== Protein content of human SaOS-2 osteosarcoma cells across osteoblast-like to osteocyte-like differentiation [1-271 of 3794] ==

SaOS-2 is a human osteosarcoma cell line that behaves like an osteoblast when undifferentiated. Under differentiating culture conditions it lays down a mineralized extracellular matrix and takes on osteocyte-like features. Cells in the osteoblast-like, intermediate and osteocyte-like states were scraped and lysed whole, and the states are pooled here to give an overall picture of what these cells contain.

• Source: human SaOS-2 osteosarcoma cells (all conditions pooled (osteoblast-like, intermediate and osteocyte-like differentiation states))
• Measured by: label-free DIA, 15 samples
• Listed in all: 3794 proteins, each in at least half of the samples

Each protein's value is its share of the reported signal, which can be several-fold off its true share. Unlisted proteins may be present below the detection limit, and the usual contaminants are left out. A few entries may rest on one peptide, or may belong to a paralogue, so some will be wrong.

gene,share (%),seen_in
ALPL,2,15/15
TUBB,1.7,15/15
H4C1,1.2,15/15
VIM,0.79,15/15
PRDX1,0.79,15/15
HNRNPM,0.76,15/15
EEF2,0.72,15/15
RPLP1,0.68,15/15
SFPQ,0.66,15/15
FN1,0.59,15/15
HSP90AB1,0.58,15/15
PDIA6,0.57,15/15
ATP5F1A,0.57,15/15
LGALS1,0.54,15/15
HSP90AA1,0.54,15/15
MYH9,0.48,15/15
RPL12,0.45,15/15
TUBB4B,0.45,15/15
HNRNPAB,0.4,15/15
PGK1,0.4,15/15
EEF1B2,0.39,15/15
HNRNPH3,0.38,15/15
COX5B,0.38,15/15
S100A13,0.37,15/15
GSN,0.36,15/15
SLC25A6,0.35,15/15
TUFM,0.35,15/15
RPS23,0.35,15/15
RPS25,0.35,15/15
EIF4A3,0.33,15/15
SNRPD3,0.33,15/15
SOD1,0.33,15/15
SND1,0.33,15/15
AHCY,0.32,15/15
RPLP2,0.32,15/15
ATP5F1B,0.31,15/15
RPL6,0.31,15/15
CCT6A,0.3,15/15
SRI,0.3,15/15
TKT,0.3,15/15
ARPC5,0.3,15/15
MYL12B/MYL12A,0.29,15/15
GAPDH,0.29,15/15
DLD,0.29,15/15
DHRS4,0.28,15/15
SUB1,0.28,15/15
ERP29,0.28,15/15
S100A10,0.28,15/15
GOT2,0.28,15/15
CACNG6,0.27,15/15
STMN1,0.26,15/15
SNRPE,0.26,15/15
CLIC1,0.26,15/15
CCT8,0.26,15/15
LDHB,0.25,15/15
RPS12,0.24,15/15
ATP1A1,0.24,15/15
XRCC6,0.24,15/15
SCP2,0.24,15/15
CALU,0.24,15/15
PCBP1,0.24,15/15
EEF1G,0.23,15/15
U2AF1,0.23,15/15
DHX9,0.23,15/15
LDHA,0.22,15/15
RPS4X,0.22,15/15
RPL9,0.22,15/15
XRCC5,0.22,15/15
AP3M2,0.22,12/15
SRSF7,0.22,15/15
CCT3,0.21,15/15
SYNE1,0.21,15/15
ATP5F1D,0.21,15/15
HNRNPCL3/HNRNPCL1/HNRNPCL4,0.21,15/15
TPI1,0.21,15/15
LMNB2,0.2,15/15
ATP5F1C,0.2,15/15
RPL11,0.2,15/15
ILF3,0.2,15/15
ANXA1,0.2,15/15
MDH2,0.2,15/15
PRDX3,0.2,15/15
ATIC,0.2,15/15
RUVBL1,0.2,15/15
PRDX6,0.2,15/15
ILF2,0.2,15/15
SF3B3,0.19,15/15
PRDX5,0.19,15/15
AK1,0.19,15/15
RUVBL2,0.19,15/15
GART,0.18,15/15
KHDRBS1,0.18,15/15
HSPA1A/HSPA1B,0.18,15/15
FLNC,0.18,15/15
COX4I1,0.17,15/15
H2AC21,0.17,15/15
UQCRC1,0.17,15/15
GAA,0.17,15/15
SLC25A5,0.17,15/15
RPS18,0.16,15/15
DDX17,0.16,15/15
TUBB1,0.16,15/15
LSM3,0.16,15/15
RPS28,0.16,15/15
H2AZ1/H2AZ2,0.16,15/15
FAU,0.15,15/15
CKAP4,0.15,15/15
AHNAK,0.15,15/15
ELAVL1,0.15,15/15
BANF1,0.15,15/15
CCT4,0.15,15/15
DLST,0.15,15/15
RBM14,0.15,15/15
DSTN,0.15,15/15
RPL34,0.15,15/15
PLP2,0.15,15/15
S100A11,0.14,15/15
S100A4,0.14,15/15
EFTUD2,0.14,15/15
CCT7,0.14,15/15
DHX15,0.14,15/15
MIF,0.14,15/15
PRELP,0.14,15/15
PHF5A,0.14,15/15
MYH11,0.14,11/15
CRTAP,0.14,15/15
YWHAB,0.14,15/15
ACOT13,0.14,15/15
MFGE8,0.14,15/15
GPC1,0.14,15/15
SUPT16H,0.14,15/15
RPL13,0.14,15/15
TXNDC5,0.14,15/15
COX7A2,0.14,15/15
TALDO1,0.14,15/15
RPS13,0.14,15/15
GMPS,0.14,15/15
GSTO1,0.14,15/15
PSMD14,0.14,15/15
EIF3H,0.13,15/15
SRSF1,0.13,15/15
HAPLN1,0.13,15/15
EIF5A,0.13,15/15
GANAB,0.13,15/15
SSBP1,0.13,15/15
GLO1,0.13,15/15
P4HA2,0.13,15/15
RPS26,0.13,15/15
PFN2,0.13,15/15
PRPF19,0.13,15/15
CPSF6,0.13,15/15
HNRNPA0,0.13,15/15
PSMA5,0.13,15/15
S100A6,0.13,15/15
RPL10A,0.13,15/15
PEBP1,0.13,15/15
RPS8,0.12,15/15
LAMP2,0.12,15/15
QKI,0.12,15/15
UBA1,0.12,15/15
DNAJC8,0.12,15/15
HSD17B10,0.12,15/15
SF3A1,0.12,15/15
MCM6,0.12,15/15
TRA2B,0.12,15/15
SLC34A3,0.12,12/15
LAMP1,0.11,15/15
FABP5,0.11,15/15
SETD1A,0.11,15/15
ETFB,0.11,15/15
PPIA,0.11,15/15
LMNB1,0.11,15/15
ATP5ME,0.11,15/15
P4HA1,0.11,15/15
HNRNPF,0.11,15/15
CHMP4B,0.11,15/15
RPL38,0.11,15/15
UBA2,0.11,15/15
SF3A3,0.11,15/15
CBR1,0.11,15/15
RTCB,0.11,15/15
PLCH1,0.11,14/15
ZNF326,0.11,15/15
VCL,0.11,15/15
ARL8B,0.11,15/15
ATP5PF,0.11,15/15
RPL35A,0.11,15/15
SF3B1,0.11,15/15
PLOD1,0.1,15/15
NDUFV2,0.1,15/15
SNRPB/SNRPN,0.1,15/15
MARCKS,0.099,15/15
TIMM13,0.099,15/15
PA2G4,0.099,15/15
PSMC2,0.099,15/15
EZR,0.099,15/15
COL12A1,0.099,15/15
TXN,0.098,15/15
PCOLCE,0.098,15/15
HDAC3,0.097,15/15
SF3B4,0.096,15/15
RPL7,0.096,15/15
SERPINE2,0.095,15/15
P3H1,0.095,15/15
RPS9,0.095,15/15
MMUT,0.095,15/15
PCNA,0.095,15/15
HSPA4,0.094,15/15
ECHS1,0.094,15/15
FARSB,0.094,15/15
PLS3,0.094,15/15
POLE3,0.093,15/15
PI15,0.093,15/15
SSB,0.092,15/15
SSRP1,0.091,15/15
H1-4/H1-3/H1-2,0.091,15/15
HSPG2,0.091,15/15
CNN3,0.09,15/15
SAFB,0.09,15/15
AP2A1,0.09,15/15
TPR,0.088,15/15
ANXA11,0.088,15/15
PSMB6,0.088,15/15
GDPGP1,0.088,14/15
ATP5F1E/ATP5F1EP2,0.088,15/15
RPA3,0.088,15/15
PSMC4,0.088,15/15
YWHAG,0.087,15/15
CAPZA1,0.087,15/15
SNRNP200,0.087,15/15
PSAT1,0.087,15/15
ARPC5L,0.087,15/15
TLN1,0.087,15/15
ITGA4,0.087,15/15
SLC25A24,0.086,15/15
VDAC1,0.086,15/15
RAP1A,0.085,15/15
LAP3,0.084,15/15
U2AF2,0.084,15/15
HDGF,0.083,15/15
EFHD2,0.083,15/15
ACTBL2,0.082,15/15
BAG2,0.082,15/15
BTF3L4,0.082,15/15
PSMB1,0.082,15/15
PSMC1,0.082,15/15
LGALS3BP,0.081,15/15
COX6C,0.081,15/15
ACTR3,0.08,15/15
CD47,0.08,15/15
DR1,0.079,15/15
PSMB4,0.079,15/15
C1QBP,0.079,15/15
NDUFA4,0.078,15/15
NANS,0.077,15/15
ARCN1,0.077,15/15
UBE2I,0.077,15/15
CDC42,0.077,15/15
LRRC47,0.076,15/15
MTPN,0.076,15/15
GPD2,0.076,15/15
RPS14,0.076,15/15
MARCKSL1,0.075,15/15
RPS11,0.075,15/15
OXCT1,0.075,15/15
SNX3,0.074,15/15
GLRX3,0.074,15/15
ANXA7,0.073,15/15
PSMA3,0.073,15/15
CHCHD2P9/CHCHD2,0.073,15/15
MT-CO2,0.072,15/15

Tissue-nonspecific alkaline phosphatase, the classic osteoblast enzyme that SaOS-2 cells express at unusually high levels, ranks first. Below it are abundant cytoskeletal, ribosomal, chaperone and mitochondrial energy-metabolism proteins typical of cultured cells, along with matrix and adhesion proteins such as fibronectin and galectin-1. Because the differentiation states are pooled, proteins that rise or fall during maturation are averaged together.